== Drosophila melanogaster BG:DS00941.15 (Uncharacterized protein) ==

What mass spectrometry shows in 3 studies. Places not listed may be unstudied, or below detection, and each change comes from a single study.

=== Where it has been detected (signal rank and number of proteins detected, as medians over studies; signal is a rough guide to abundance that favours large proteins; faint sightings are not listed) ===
larva; #2300 of 5100 (2 studies, 1800 to 2700)

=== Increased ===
whole third instar Drosophila melanogaster larvae; heterozygous dilp1 mutation vs mtDNA mutator alone: 2.4x (n=4)

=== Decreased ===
dissected guts of adult male Drosophila melanogaster; P. entomophila infection (16 h) vs uninfected: 2.2x (n=5)
Drosophila melanogaster prepupae; Lsp2 knockdown vs control: 1.8x (n=6)